== Sus scrofa AP complex subunit sigma (AP1S2) [A0A4X1UX87] ==

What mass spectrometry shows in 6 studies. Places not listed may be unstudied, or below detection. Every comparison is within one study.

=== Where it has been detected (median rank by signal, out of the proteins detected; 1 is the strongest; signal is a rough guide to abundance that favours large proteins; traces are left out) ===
endometrium: rank 2600 of 5100 (1 study)
pituitary gland: rank 3000 of 6400 (1 study)
lung: rank 2600 of 4600 (1 study)
pancreas: rank 3100 of 6000 (1 study)
caudate nucleus: rank 3300 of 5100 (1 study)
pancreatic ductal organoids: rank 4200 of 8300 (1 study)